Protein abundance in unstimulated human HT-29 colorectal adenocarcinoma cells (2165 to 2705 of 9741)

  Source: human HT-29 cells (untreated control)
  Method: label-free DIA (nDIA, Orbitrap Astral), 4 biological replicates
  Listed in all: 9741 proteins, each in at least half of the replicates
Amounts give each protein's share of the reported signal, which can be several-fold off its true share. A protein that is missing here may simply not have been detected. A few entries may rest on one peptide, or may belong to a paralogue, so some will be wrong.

gene	share (ppm)	found in
HARS2	68	4/4
PTBP2	68	4/4
HGS	68	4/4
NUP85	68	4/4
CDIPT	68	4/4
COIL	68	4/4
ARHGEF6	68	4/4
CCDC6	68	4/4
MRPL17	68	4/4
HSD17B11	68	4/4
EML3	68	4/4
AARS2	68	4/4
CYP51A1	68	4/4
CNOT3	68	4/4
EXOC4	68	4/4
DLG1	68	4/4
UTP18	68	4/4
TMED3	68	4/4
NHLRC2	68	4/4
ATP6V1F	68	4/4
LSM3	68	4/4
RGPD4	68	4/4
EVL	68	4/4
DAP	68	4/4
THOC1	68	4/4
PLBD2	68	4/4
LXN	67	4/4
PAF1	67	4/4
PFDN4	67	4/4
DPP9	67	4/4
POLR1G	67	4/4
LEMD3	67	4/4
SFXN3	67	4/4
WDR82	67	4/4
TOMM6	67	4/4
NDUFB9	67	4/4
RPL36AL	67	4/4
NMT2	67	4/4
ACSS1	67	4/4
PPP3R1	67	4/4
MRPS22	67	4/4
FLAD1	67	4/4
MRPL39	67	4/4
OTULINL	67	4/4
PLAA	67	4/4
THOP1	67	4/4
CKMT1A	67	4/4
MRPL27	67	4/4
ARFGAP1	67	4/4
GTF2F1	66	4/4
DDX41	66	4/4
AQR	66	4/4
KYAT3	66	4/4
CHAMP1	66	4/4
ZNF638	66	4/4
SH3KBP1	66	4/4
TACO1	66	4/4
MRPL1	66	4/4
ATAD3B	66	4/4
GRSF1	66	4/4
UFC1	66	4/4
SPTLC1	66	4/4
SF3B5	66	4/4
NEK9	66	4/4
PAK4	66	4/4
HDHD5	66	4/4
MMAB	66	4/4
MTHFS	66	4/4
TMEM245	66	4/4
ECPAS	66	4/4
HBS1L	66	4/4
LPCAT3	66	4/4
BAG2	66	4/4
DNAJC11	66	4/4
CHMP1A	65	4/4
SLC30A7	65	4/4
CKM	65	4/4
FAM91A1	65	4/4
RNF2	65	4/4
MAVS	65	4/4
ABI2	65	4/4
TMEM214	65	4/4
CHMP4A	65	4/4
LARP4B	65	4/4
DSP	65	4/4
RPAP3	65	4/4
IGF2R	65	4/4
KPNA6	65	4/4
WDR18	65	4/4
SLC7A1	65	4/4
RBM12	65	4/4
MRPS33	65	4/4
LSM7	65	4/4
CLASP1	65	4/4
POLR2L	65	4/4
PITHD1	65	4/4
ADAM10	65	4/4
GALNT2	65	4/4
SAT2	65	3/4
CPSF1	65	4/4
PKP2	64	4/4
MRPL13	64	4/4
ITGB5	64	4/4
SPATS2L	64	4/4
CPD	64	4/4
CD9	64	4/4
RUFY1	64	4/4
PTPRM	64	4/4
SF3B4	64	4/4
DNAJC17	64	4/4
NUDT4B	64	4/4
CSNK2A2	64	4/4
NAXD	64	4/4
COPS7A	64	4/4
RPS29	64	4/4
TSEN34	64	4/4
ZW10	64	4/4
NAA25	64	4/4
LOC102724159	64	4/4
MEPCE	64	4/4
NOL11	64	4/4
ATP2B1	64	4/4
ALG8	64	4/4
ASAH1	64	4/4
NDUFA7	64	4/4
GIGYF2	64	4/4
CRK	64	4/4
POLD2	64	4/4
RPL36A	64	4/4
RHOT2	64	4/4
RACGAP1	64	4/4
PAXX	64	4/4
DNAJC2	63	4/4
MRRF	63	4/4
AFDN	63	4/4
VPS26B	63	4/4
PEX14	63	4/4
DCTN3	63	4/4
PARP14	63	4/4
DIDO1	63	4/4
CNOT10	63	4/4
DRAP1	63	4/4
NUCKS1	63	4/4
ATAD1	63	4/4
PTPN12	63	4/4
TIGAR	63	4/4
TBC1D15	63	4/4
VWA8	63	4/4
ERLIN1	63	4/4
DHFR	63	4/4
ILKAP	63	4/4
PIN1	63	4/4
NUCB2	63	4/4
CORO1A	63	4/4
EPS15L1	63	4/4
ATP6V1C1	63	4/4
NIF3L1	63	4/4
GNG5	63	4/4
RBM28	62	4/4
WLS	62	4/4
TMEM205	62	4/4
NDUFB2	62	4/4
PCCB	62	4/4
RAB6D	62	4/4
QTRT1	62	4/4
TK1	62	4/4
SNX12	62	4/4
EIPR1	62	4/4
BCKDHA	62	4/4
PRKAA1	62	4/4
MYEF2	62	4/4
LMO7	62	4/4
DTD1	62	4/4
CFAP20	62	4/4
TBCE	62	4/4
TIPRL	62	4/4
MEMO1	62	4/4
FUCA1	62	4/4
MRPL4	62	4/4
SUPT5H	62	4/4
PDCD11	62	4/4
ISY1	62	4/4
NDUFS4	62	4/4
MIPEP	62	4/4
STX12	61	4/4
CDK11B	61	4/4
UBE3A	61	4/4
MCRIP1	61	4/4
ANK2	61	4/4
NDUFC2	61	4/4
LCLAT1	61	4/4
PRKAR1A	61	4/4
RBX1	61	4/4
PPP2R5D	61	4/4
NXF1	61	4/4
RRP1	61	4/4
MRPS35	61	4/4
GPKOW	61	4/4
PLPBP	61	4/4
NOB1	61	4/4
GLUL	61	4/4
AP2A2	61	4/4
PPP6C	61	4/4
TSNAX	61	4/4
MAN2C1	61	4/4
POMP	61	4/4
AMPD2	61	4/4
ACBD3	61	4/4
DAG1	61	4/4
SART1	61	4/4
HIKESHI	61	4/4
HMBS	61	4/4
DPP7	60	4/4
PURB	60	4/4
PKN2	60	4/4
BDH1	60	4/4
PPP1R8	60	4/4
MAPK13	60	4/4
NCAPH	60	4/4
CLNS1A	60	4/4
STAT6	60	4/4
NT5DC1	60	4/4
ILVBL	60	4/4
GOLGA2	60	4/4
TKTL2	60	4/4
PAPSS2	60	4/4
GNE	60	4/4
LZTFL1	60	4/4
RPIA	60	4/4
CNN3	60	4/4
CLPP	60	4/4
PTRH2	60	4/4
NELFE	60	4/4
DNMT1	60	4/4
NAA10	60	4/4
ENY2	60	4/4
EPB41L3	60	4/4
DDRGK1	60	4/4
CD46	60	4/4
MARK2	60	4/4
TRMT2A	60	4/4
NME3	60	4/4
NUP50	60	4/4
SLC12A7	60	4/4
RNF181	60	4/4
MVK	60	4/4
OPA1	59	4/4
AAMDC	59	4/4
PIK3C2A	59	4/4
PEF1	59	4/4
FAM83H	59	4/4
AKR7L	59	4/4
LYAR	59	4/4
AAAS	59	4/4
TSTD1	59	4/4
ACOT1	59	4/4
TACSTD2	59	4/4
PUM3	59	4/4
IFI35	59	4/4
EARS2	59	4/4
IL16	59	4/4
CDK5RAP3	59	4/4
STAG2	59	4/4
HSD17B8	59	4/4
UCK2	59	4/4
CPT2	59	4/4
UQCRH	59	4/4
PTGFRN	58	4/4
MAK16	58	4/4
PAPOLA	58	4/4
EPS15	58	4/4
ISOC2	58	4/4
MTOR	58	4/4
FOXK1	58	4/4
POFUT1	58	4/4
MRPL23	58	4/4
SUCLA2	58	4/4
PRAF2	58	4/4
NRBP1	58	4/4
CLPB	58	4/4
DDX56	58	4/4
WDR3	58	4/4
LUC7L3	58	4/4
NBN	58	4/4
CARS2	58	4/4
TMEM97	58	4/4
ATP6V0D2	58	4/4
NT5C	58	4/4
CNPY3	58	4/4
SLC27A4	58	4/4
TMEM65	58	4/4
CDK5	58	4/4
DCTN4	58	4/4
PC	58	4/4
NDUFAF2	58	4/4
UAP1	58	4/4
NCAPD2	58	4/4
NDUFA11	57	4/4
WDR36	57	4/4
PLOD1	57	4/4
NELFA	57	4/4
CASP3	57	4/4
DUSP23	57	4/4
MAP2K2	57	4/4
DPYSL5	57	4/4
IFIT1	57	4/4
BMS1	57	4/4
PHF5A	57	4/4
ARMC1	57	4/4
ATAD2	57	4/4
RAB3GAP2	57	4/4
STXBP2	57	4/4
USP15	57	4/4
NKRF	57	4/4
NECAP2	57	4/4
ELMO3	57	4/4
AP3B2	57	4/4
RHOT1	57	4/4
ALDH5A1	57	4/4
EMC3	57	4/4
EIF2B5	57	4/4
SUPT4H1	56	4/4
LEMD2	56	4/4
CWF19L1	56	4/4
LAMTOR4	56	4/4
AURKC	56	4/4
STX6	56	4/4
NUDT4	56	4/4
GMPPB	56	4/4
BAG3	56	4/4
NIT1	56	4/4
CAPN5	56	4/4
MRPL28	56	4/4
PPP4R1	56	4/4
MTCH1	56	4/4
UBFD1	56	4/4
TNS3	56	4/4
AGFG1	56	4/4
VPS16	56	4/4
DERPC	56	4/4
NCAPG	56	4/4
LSM12	56	4/4
GPX2	56	4/4
TRIP11	56	4/4
CCS	56	4/4
TRIM21	56	4/4
RFC1	56	4/4
EPB41L1	56	4/4
ELMOD2	56	4/4
RP2	56	4/4
CIAO1	56	4/4
NF1	56	4/4
PICALM	56	4/4
PLSCR1	56	4/4
GUK1	56	4/4
NUP37	56	4/4
DBR1	55	4/4
POLE3	55	4/4
RBM27	55	4/4
UBL4A	55	4/4
ARMC10	55	4/4
IWS1	55	4/4
RASA1	55	4/4
SSH3	55	4/4
TAX1BP3	55	4/4
CDK9	55	4/4
NELFCD	55	4/4
SMAD3	55	4/4
CLDN4	55	4/4
DTX3L	55	4/4
TBK1	55	4/4
NDUFB1	55	4/4
SH3GL1	55	4/4
COX6A1	55	4/4
GMPPA	55	4/4
CELF1	55	4/4
ADD2	55	4/4
NOC3L	55	4/4
CUL1	55	4/4
DPYSL3	55	4/4
TPD52L1	55	4/4
EFNB1	55	4/4
RRP15	55	4/4
USP9X	55	4/4
NDUFAF3	54	4/4
KDM3B	54	4/4
SAMD9	54	4/4
MRPL3	54	4/4
FDFT1	54	4/4
AHCTF1	54	4/4
EXOC3	54	4/4
PHYHIP	54	4/4
NOC4L	54	4/4
SNX27	54	4/4
MAPK1IP1L	54	4/4
TMEM30A	54	4/4
SYMPK	54	4/4
EML1	54	4/4
ENSA	54	4/4
HESX1	54	4/4
VAV2	54	4/4
SCPEP1	54	4/4
NCK1	54	4/4
MVD	54	4/4
DYNLT1	54	4/4
CNOT2	54	4/4
TMEM123	54	4/4
MMTAG2	54	4/4
KPNA5	54	4/4
HDAC2	54	4/4
RIGI	54	4/4
PEX11B	54	4/4
ZFR	54	4/4
EPB41L2	54	4/4
ATXN10	54	4/4
ACSL5	54	4/4
PNPO	54	4/4
PPL	54	4/4
RRP1B	54	4/4
DRG2	54	4/4
DDX10	53	4/4
ELP1	53	4/4
CBFB	53	4/4
UAP1L1	53	4/4
DCUN1D5	53	4/4
CAPS	53	4/4
TLE1	53	4/4
PPP1R14B	53	4/4
DIP2B	53	4/4
MRPS6	53	4/4
FAM136A	53	4/4
PPIF	53	4/4
NUP35	53	4/4
POLR2H	53	4/4
IRGQ	53	4/4
UTP20	53	4/4
NPTN	53	4/4
SMARCC2	53	4/4
EXOC2	53	4/4
YIPF4	53	4/4
EXOSC10	53	4/4
GBF1	53	4/4
FXN	53	4/4
TIMM8A	53	4/4
SKIC2	53	4/4
RPS6KB2	53	4/4
NDUFAF4	53	4/4
HTRA2	53	4/4
DDB2	53	4/4
EXOSC2	53	4/4
SEH1L	52	4/4
PPIC	52	4/4
SPAG7	52	4/4
PSMB8	52	4/4
RAB5B	52	4/4
EFL1	52	4/4
OSBPL9	52	4/4
LSM14A	52	4/4
GLRX5	52	4/4
TOLLIP	52	4/4
CASK	52	4/4
NIFK	52	4/4
EXOSC5	52	4/4
TUBGCP2	52	4/4
OASL	52	4/4
RTCA	52	4/4
ZDHHC13	52	4/4
ADPGK	52	4/4
GEMIN5	52	4/4
GGA2	52	4/4
OSTC	52	4/4
ANK3	52	4/4
MYO1E	52	4/4
TUBG1	52	4/4
NDUFA12	52	4/4
RABGAP1	52	4/4
PHF6	52	4/4
MAP4K4	52	4/4
EBP	52	4/4
PPP6R3	52	4/4
CDK16	52	4/4
GHITM	52	4/4
PPP4R3A	52	4/4
LYPLAL1	52	4/4
PPP1R13L	52	4/4
PDE12	51	4/4
POLR1E	51	4/4
YIF1B	51	4/4
DR1	51	4/4
MISP	51	4/4
CALB2	51	4/4
OGT	51	4/4
RABGGTA	51	4/4
TMEM87A	51	4/4
LPP	51	4/4
CFDP1	51	4/4
MAPK14	51	4/4
AURKAIP1	51	4/4
GUSB	51	4/4
HEATR3	51	4/4
RWDD1	51	4/4
UQCRFS1	51	4/4
NDUFB8	51	4/4
ALG3	51	4/4
SLC12A5	51	4/4
HACD2	51	4/4
TRMT112	51	4/4
ARHGAP35	51	4/4
GBA1	51	4/4
MMS19	51	4/4
HK2	51	4/4
SRPK1	51	4/4
SCYL2	51	4/4
PALMD	51	4/4
MAP10	51	4/4
PEX19	51	4/4
RIPK1	50	4/4
RIC8A	50	4/4
RNF20	50	4/4
RAB3GAP1	50	4/4
DHX36	50	4/4
AVL9	50	4/4
NOP14	50	4/4
SDHC	50	4/4
PRSS8	50	4/4
SARG	50	4/4
PRP4K	50	4/4
UBE2Z	50	4/4
PRKAR2B	50	4/4
C11orf68	50	4/4
SWAP70	50	4/4
PML	50	4/4
PLXNB2	50	4/4
TOMM5	50	4/4
SEPHS1	50	4/4
POLD3	50	4/4
CUL2	50	4/4
RBM34	50	4/4
DCUN1D1	50	4/4
PAWR	50	4/4
CTR9	50	4/4